Title: Pseudomonas aeruginosa Elongation factor G 2 (fusB) [Q9I244]

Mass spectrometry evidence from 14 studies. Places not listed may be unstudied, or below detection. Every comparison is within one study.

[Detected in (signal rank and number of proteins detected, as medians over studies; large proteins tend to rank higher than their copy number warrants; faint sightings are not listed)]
  cultured cells (Pseudomonas aeruginosa with Pseudomonas phage phiKZ) — rank 430 of 3000 (2 studies, 52 to 820)
  cultured cells — rank 460 of 2800 (11 studies, middle half 130 to 760)
  cultured cells (Pseudomonas aeruginosa with Pseudomonas phage WCHPA-P1) — rank 910 of 3400 (1 study)

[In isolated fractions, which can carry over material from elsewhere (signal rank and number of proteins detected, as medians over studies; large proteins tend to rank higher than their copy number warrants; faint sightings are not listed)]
  cultured cells, membranes — rank 970 of 3600 (1 study)

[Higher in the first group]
  Pseudomonas aeruginosa clinical isolate LESB58 grown in cation-adjusted Mueller-Hinton broth | hydrogen peroxide (2 h) vs untreated 2 h control | 2.5x (n=4)
  Pseudomonas aeruginosa clinical isolate LESlike1 grown in cation-adjusted Mueller-Hinton broth | hydrogen peroxide (2 h) vs untreated 2 h control | 1.9x (n=4)